**Homo sapiens GTPase Era, mitochondrial (ERAL1) (entries 1 to 254 of 508)**

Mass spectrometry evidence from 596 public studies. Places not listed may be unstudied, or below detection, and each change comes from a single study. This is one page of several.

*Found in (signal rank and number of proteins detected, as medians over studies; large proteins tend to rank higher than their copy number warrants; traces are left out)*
• AGS cells  #880 of 5300 (3 studies, 670 to 3100)
• D283 Med cells  #1200 of 9600 (1 study)
• germinal vesicle oocytes  #1100 of 6000 (1 study)
• NIH:OVCAR-3 cells  #1200 of 4900 (1 study)
• soleus muscle  #1300 of 5800 (1 study)
• CD4+ T cells  #1600 of 7700 (1 study)
• 2-cell embryo  #1500 of 6100 (1 study)
• ES-2 cells  #1300 of 4800 (1 study)
• VM-Cub-1 cells  #970 of 2400 (1 study)
• OVSAHO cells  #1400 of 5000 (1 study)
• 1321N1 cells  #2100 of 11000 (1 study)
• A2780 cells  #1700 of 7300 (3 studies, 1700 to 2000)
• LNCaP AI cells  #1700 of 6700 (1 study)
• NCI-H23 cells  #1600 of 6100 (2 studies, 1000 to 2200)
• Flp-In T-REx 293 cells  #2000 of 8300 (1 study)
• IGROV1 cells  #1600 of 5200 (1 study)
• KMS-34 cells  #1600 of 4700 (1 study)
• MEL202 R625G-DEG cells  #2100 of 7900 (1 study)
• A431 cells  #2100 of 8000 (2 studies, 1400 to 2800)
• cervical squamous cell carcinoma cells  #1900 of 6300 (1 study)
• SW1463 cells  #2200 of 8600 (1 study)
• MCF10A cells  #2000 of 7200 (5 studies, 1900 to 3500)
• Huh7 cells (Homo sapiens with MERS coronavirus)  #2000 of 6900 (1 study)
• T47D cells  #1800 of 5600 (5 studies, 1400 to 2900)
• SK-BR-3 cells  #1800 of 5600 (3 studies, 1500 to 3000)
• SKOV3-IP1 cells  #1900 of 6300 (1 study)
• A549 cells (Homo sapiens with Simian adenovirus Y25 with Severe acute respiratory syndrome coronavirus 2)  #2000 of 6400 (1 study)
• JHOC-5 cells  #2000 of 6900 (2 studies, 1600 to 2400)
• Huh7 cells  #2100 of 7300 (10 studies, middle half 2000 to 2600)
• EA.hy926 cells  #2200 of 7900 (2 studies)
• NCI-H660 cells  #2400 of 9500 (1 study)
• blastocyst  #1900 of 5800 (1 study)
• prostate cancer cells  #2300 of 8400 (2 studies, 2200 to 2400)
• MD55A3 cells  #2200 of 7700 (1 study)
• bladder cancer cell lines  #1800 of 4900 (1 study)
• lymphoma cell lines  #2500 of 9100 (1 study)
• cultured breast cell line  #2200 of 6900 (1 study)
• MNT-1 cells  #2000 of 5800 (2 studies, 1500 to 2400)
• LX-2 cells  #2200 of 7300 (2 studies, 1800 to 2700)
• 1411H cells  #1200 of 2100 (1 study)
• HepG2 cells  #2000 of 5800 (19 studies, middle half 1600 to 2500)
• patient-derived tumoroids  #2200 of 6600 (1 study)
• gastric cancer cell lines  #2300 of 7500 (1 study)
• urothelial cells (Homo sapiens with BK polyomavirus)  #2300 of 7500 (1 study)
• HSC-6 cells  #1500 of 3200 (1 study)
• urothelial cells  #2400 of 7500 (1 study)
• Mast97 cells  #2600 of 8700 (1 study)
• renal proximal tubular epithelial cells  #2400 of 7500 (1 study)
• Panc-1 cells  #2200 of 6600 (5 studies, 2000 to 3000)
• GP2d cells  #2300 of 6700 (1 study)
• 293T cells  #2400 of 7600 (1 study)
• CHME3 cells  #1700 of 3800 (1 study)
• LNCaP cells  #2100 of 6000 (5 studies, 1600 to 2900)
• 293T cells (Homo sapiens with Severe acute respiratory syndrome coronavirus 2)  #2400 of 7600 (1 study)
• HT-29 cells  #2400 of 7500 (5 studies, 2200 to 4800)
• renal proximal tubular epithelial cells (Homo sapiens with BK polyomavirus)  #2400 of 7500 (1 study)
• fibroblasts (Homo sapiens with Human betaherpesvirus 5)  #2300 of 6900 (1 study)
• NCI-H1975 cells  #2600 of 7900 (1 study)
• SK-MEL-28 cells  #3000 of 11000 (1 study)
• SU.86.86 cells  #2600 of 7900 (1 study)
• SNU-C5 cells (Homo sapiens with Escherichia coli)  #2800 of 9100 (1 study)
• HUVEC-CS cells  #2200 of 5900 (1 study)
• H460 cells  #2400 of 6500 (1 study)
• SW480 cells  #2500 of 7400 (6 studies, 1300 to 3600)
• K562 cells  #2300 of 6100 (21 studies, middle half 1900 to 2800)
• MIA PaCa-2 cells  #2300 of 6100 (9 studies, middle half 1700 to 3300)
• U251 cells  #2400 of 6600 (2 studies, 1800 to 3000)
• Huh7 cells (Homo sapiens with Severe acute respiratory syndrome coronavirus 2)  #2300 of 5900 (2 studies, 2200 to 2400)
• MCF7 and T47D cells  #2600 of 7400 (1 study)
• H441 cells  #2600 of 7600 (3 studies, 1200 to 3000)
• MAST109 cells  #2800 of 8700 (1 study)
• SK-N-BE(2) cells  #2500 of 6600 (2 studies, 2400 to 2500)
• cancer cell lines  #2500 of 6900 (2 studies, 2200 to 2900)
• MCF-7 cells  #2500 of 6900 (15 studies, middle half 2400 to 3000)
• SCaBER cells  #2200 of 5400 (1 study)
• EBC-1 cells  #2600 of 7100 (1 study)
• NALM-6 cells  #2800 of 8100 (1 study)
• N/TERT-1 keratinocytes  #2600 of 6900 (1 study)
• SNU-C5 cells  #2700 of 8000 (1 study)
• HCT116 cells  #2400 of 5900 (25 studies, middle half 2100 to 2500)
• KCNR cells  #2900 of 8700 (1 study)
• LS1034 cells  #2700 of 7900 (1 study)
• RH36 cells  #2000 of 4300 (1 study)
• HEK293 cells  #2600 of 7100 (30 studies, middle half 2200 to 3200)
• BE(2)-C cells  #2700 of 7400 (1 study)
• A549 cells (Homo sapiens with Human adenovirus C serotype 5)  #2300 of 5600 (1 study)
• OVCAR-3 cells  #2900 of 8700 (2 studies, 2700 to 3100)
• AsPC-1 cells  #2600 of 6700 (1 study)
• HCCLM3 cells  #2400 of 5800 (1 study)
• Hep3B2.1-7 cells  #2600 of 6600 (1 study)
• glioma stem cells  #2700 of 7000 (3 studies, 1600 to 4100)
• fibroblasts  #2700 of 7200 (2 studies, 2100 to 3300)
• prostate tumor orthograft (Homo sapiens with Mus musculus)  #1700 of 3000 (1 study)
• PSN1 cells  #3000 of 8900 (1 study)
• SK-MEL-147 cells  #2900 of 8000 (1 study)
• A673 cells  #2500 of 5900 (2 studies, 810 to 4200)
• KYSE-270 cells  #2900 of 8300 (1 study)
• SNU-423 cells  #2600 of 6600 (1 study)
• HPAC cells  #2600 of 6100 (1 study)
• BT12 cells  #1600 of 2400 (1 study)
• MDA-MB-231-LM2 cells  #2400 of 5600 (1 study)
• MO3.13 cells  #1800 of 3200 (1 study)
• BLM cells  #2900 of 7700 (1 study)
• HEK293T cells  #2700 of 6700 (24 studies, middle half 2300 to 3200)
• A549-ACE2 cells (Homo sapiens with Severe acute respiratory syndrome-related coronavirus)  #2500 of 5700 (1 study)
• NB1 cells  #3000 of 8300 (2 studies, 2300 to 3700)
• embryoid bodies  #3200 of 9500 (1 study)
• RD cells  #2900 of 7700 (2 studies, 2800 to 3000)
• A549-ACE2 cells  #2500 of 5700 (3 studies, 1600 to 2900)
• Panc 10.05 cells  #2500 of 5500 (1 study)
• OMM2.3 cells  #1900 of 3300 (1 study)
• embryonic stem cells  #2900 of 7200 (5 studies, 2300 to 5000)
• Ramos cells  #2500 of 5500 (4 studies, 1300 to 4300)
• QBI-293 cells  #2800 of 7000 (1 study)
• U2OS cells  #2600 of 6000 (14 studies, middle half 2000 to 3000)
• VCaP cells  #2700 of 6300 (2 studies, 2300 to 3100)
• SK-MEL-2 cells  #2800 of 6600 (1 study)
• low-grade serous ovarian carcinoma cell lines  #2500 of 5500 (1 study)
• RT-112 cells  #1700 of 2600 (1 study)
• SK-OV-3 cells  #2400 of 4800 (3 studies, 1800 to 2700)
• colon cancer cells  #2700 of 6100 (1 study)
• Kasumi-1 cells  #2500 of 5200 (2 studies, 2000 to 3000)
• stem cell-derived cerebral organoids  #2600 of 5600 (1 study)
• 22Rv1 cells  #2600 of 5600 (6 studies, 1700 to 3400)
• RPMI-8226 cells  #2700 of 6200 (2 studies, 2700 to 2800)
• Flp-In 293 cells  #3100 of 7700 (1 study)
• neural stem cells  #3200 of 8400 (2 studies, 2900 to 3500)
• HT-1080 cells  #2900 of 6600 (4 studies, 2100 to 3600)
• Calu-3 cells  #3000 of 7400 (2 studies, 2800 to 3300)
• U-87 MG cells  #3100 of 7900 (2 studies, 2700 to 3600)
• H1299 cells  #3100 of 7500 (2 studies, 3000 to 3100)
• A549-ACE2 cells (Homo sapiens with Severe acute respiratory syndrome coronavirus 2)  #2700 of 5700 (3 studies, 1800 to 2900)
• SW620 cells  #2900 of 6500 (5 studies, 1600 to 3300)
• CaOV3 cells  #2500 of 5000 (1 study)
• SH-SY5Y cells  #3300 of 8400 (9 studies, middle half 2800 to 3800)
• RCC4 cells  #2800 of 6300 (1 study)
• A549 cells  #2900 of 6500 (24 studies, middle half 2400 to 3200)
• dermal microvascular endothelial cells  #2900 of 6700 (2 studies, 1900 to 4000)
• CHLA-266 cells  #1900 of 2700 (1 study)
• Caco-2 cells  #3000 of 6800 (3 studies, 2000 to 3200)
• MelJuSo cells  #3000 of 6700 (1 study)
• VL-17A cells  #2800 of 6100 (1 study)
• HCT-15 cells  #2700 of 5400 (1 study)
• DAOY cells  #2800 of 5900 (2 studies, 2500 to 3200)
• T-REx-293 cells  #3500 of 8900 (1 study)
• SK-N-BE(2) cells (Homo sapiens with Human alphaherpesvirus 3)  #2700 of 5600 (1 study)
• pancreatic cancer cells  #2900 of 6300 (3 studies, 1300 to 3600)
• cultured cancer cells  #3400 of 8300 (1 study)
• LS174T cells  #2500 of 4700 (2 studies, 2400 to 2600)
• RS4;11 cells  #2800 of 5800 (1 study)
• 451Lu cells  #2300 of 4000 (1 study)
• THP-1 cells  #2800 of 5900 (10 studies, middle half 2700 to 3000)
• SW1990 cells  #3100 of 7000 (1 study)
• MFM223 and MDA-MB-231 cells  #3100 of 6900 (1 study)
• induced pluripotent stem cells  #3300 of 7700 (14 studies, middle half 2600 to 3800)
• T24 cells  #2800 of 5700 (3 studies, 1800 to 4200)
• JJN-3 cells  #3400 of 8400 (1 study)
• HMC3 cells  #3400 of 8100 (2 studies, 3200 to 3500)
• OCI cells  #2000 of 2900 (1 study)
• HEK293 Flp-In cells  #3500 of 8400 (1 study)
• SCC61 cells  #2200 of 3300 (1 study)
• HepAD38 cells  #2500 of 4400 (1 study)
• OMM2.5 cells  #2200 of 3400 (1 study)
• HAP1 cells  #3200 of 7100 (9 studies, middle half 3000 to 3400)
• 1BR3-hTERT cells  #3300 of 7400 (1 study)
• PEO1 cells  #3100 of 6300 (1 study)
• TEX cells  #3200 of 6800 (1 study)
• OE33 cells  #2900 of 5500 (1 study)
• LS180 cells  #4100 of 11000 (1 study)
• OV231 cells  #3300 of 7200 (1 study)
• K029A cells  #3200 of 6600 (1 study)
• OCI-Ly1 cells  #3500 of 7900 (1 study)
• BT-474 cells  #3000 of 5800 (4 studies, 2000 to 3300)
• NCI-H929 cells  #3600 of 8500 (1 study)
• LPS141 cells  #3600 of 8200 (1 study)
• breast tumor  #2600 of 4400 (2 studies, 2500 to 2700)
• Calu-3 cells (Homo sapiens with Severe acute respiratory syndrome coronavirus 2)  #3400 of 7400 (3 studies, 3100 to 4000)
• MM.1S cells  #3000 of 5900 (7 studies, 2400 to 4000)
• KURAMOCHI cells  #2800 of 5100 (1 study)
• HSMM-C3 cells  #2500 of 4100 (1 study)
• ACHN cells  #2300 of 3400 (1 study)
• CD8+ CAR-T cells  #3200 of 6400 (1 study)
• glioblastoma cells  #3400 of 7200 (3 studies, 1700 to 6100)
• WM239A cells  #3400 of 7200 (1 study)
• mesenchymal stem cells  #3300 of 6800 (1 study)
• MDA-MB-231 cells  #3100 of 5900 (16 studies, middle half 2500 to 3400)
• fibroblasts (Homo sapiens with human cytomegalovirus)  #3300 of 6600 (1 study)
• A549 cells (Homo sapiens with Influenza A virus)  #3400 of 7100 (4 studies, 2600 to 5200)
• HaCaT cells (Homo sapiens with Human alphaherpesvirus 1)  #3100 of 5800 (1 study)
• A549 cells (Homo sapiens with Influenza B virus)  #3000 of 5300 (1 study)
• KM12 cells  #3400 of 6700 (1 study)
• pluripotent stem cells  #3100 of 5600 (1 study)
• T cells  #2700 of 4400 (1 study)
• Huh7 cells (Homo sapiens with SARS coronavirus)  #3300 of 6500 (1 study)
• MV4-11 cells  #3500 of 7000 (4 studies, 2500 to 4600)
• tumor pericytes  #3100 of 5600 (1 study)
• GAMG cells  #3600 of 7400 (1 study)
• SD-1 cells  #3200 of 5700 (1 study)
• TT cells  #3800 of 8100 (1 study)
• PC-3 cells  #3600 of 7500 (5 studies, 2500 to 4300)
• SKM-1 cells  #3300 of 6000 (1 study)
• Jurkat cells  #3700 of 7500 (8 studies, middle half 3100 to 4000)
• colorectal cancer organoids  #3400 of 6300 (2 studies, 2600 to 4100)
• HaCaT cells  #3900 of 8400 (3 studies, 3300 to 4100)
• HEL cells  #3200 of 5500 (1 study)
• A375 cells  #3300 of 6200 (10 studies, middle half 3100 to 3700)
• kidney tubulointerstitium  #3500 of 6800 (1 study)
• PNT1A cells  #3100 of 5300 (1 study)
• NCI-H2030 cells  #3800 of 7900 (1 study)
• BT-20 cells  #3900 of 8100 (1 study)
• 143B cells  #2900 of 4500 (1 study)
• trophectoderm-like cells  #4000 of 8600 (1 study)
• HEK293A cells  #2800 of 4400 (1 study)
• THP-1 cells (Homo sapiens with Semliki Forest virus)  #3000 of 4900 (1 study)
• DLD-1 cells  #3800 of 7800 (4 studies, 2600 to 4400)
• hCMEC/D3 cells  #3200 of 5500 (2 studies, 2200 to 4200)
• Merkel cell carcinoma xenograft tumor (Homo sapiens with Mus musculus)  #4500 of 11000 (1 study)
• UM-UC-3 cells  #3100 of 5200 (1 study)
• neural progenitor cells  #3800 of 7500 (2 studies, 3000 to 4600)
• A375R cells  #3300 of 5600 (1 study)
• SIG-M5 cells  #3300 of 5800 (1 study)
• Caco-2 cells (Homo sapiens with Severe acute respiratory syndrome coronavirus 2)  #3200 of 5200 (3 studies, 1900 to 3600)
• RPE-1 cells  #3000 of 4600 (1 study)
• skin tumor  #3500 of 6500 (1 study)
• HL-60 cells  #3300 of 5700 (3 studies)
• cerebral cortex  #3300 of 5600 (1 study)
• AML cells  #3500 of 6200 (2 studies, 2400 to 4500)
• giant cell tumor of bone cells  #3700 of 7000 (1 study)
• DU145 cells  #3500 of 6200 (2 studies, 3200 to 3700)
• MM6 cells  #3400 of 5900 (1 study)
• colorectal adenoma  #3500 of 6300 (2 studies, 3400 to 3600)
• iPSC-derived cardiomyocyte differentiation culture  #2900 of 4400 (1 study)
• A1847 cells  #2900 of 4400 (1 study)
• PLB-985 cells  #3400 of 5900 (1 study)
• HCC1937 cells  #2800 of 4100 (1 study)
• monocyte-derived macrophages  #3500 of 6300 (2 studies, 3300 to 3800)
• H4 cells  #3200 of 5100 (1 study)
• KG-1 cells  #3500 of 6000 (1 study)
• KM12C cells  #3700 of 6800 (1 study)
• prostate cancer organoids  #3800 of 7100 (1 study)
• BT-549 cells  #3800 of 7200 (2 studies, 2700 to 4900)
• OECM-1 cells  #3700 of 6700 (1 study)
• SK-N-BE(2)-C cells  #3100 of 4700 (1 study)
• HFFF-TERT fibroblasts (Homo sapiens with Vaccinia virus)  #3800 of 6900 (2 studies, 3200 to 4300)
• HFFF-TERT fibroblasts (Homo sapiens with Human betaherpesvirus 5)  #3800 of 7000 (2 studies, 3500 to 4000)
• ovarian clear cell carcinoma cells  #3500 of 6100 (1 study)
• iPSC-derived cardiomyocytes  #4200 of 8500 (2 studies, 3900 to 4400)
• SUM159PT cells  #3400 of 5600 (5 studies, 2000 to 3900)
• KG-1a cells  #3500 of 6000 (1 study)
• DKFZ-BT40 cells  #3400 of 5600 (1 study)
• HFFF-TERT fibroblasts  #3800 of 6900 (2 studies, 3300 to 4300)
• LM2 cells  #3900 of 7400 (1 study)
• OCI-AML5 cells  #3500 of 5900 (1 study)
• RKO cells  #3900 of 7200 (2 studies, 3200 to 4600)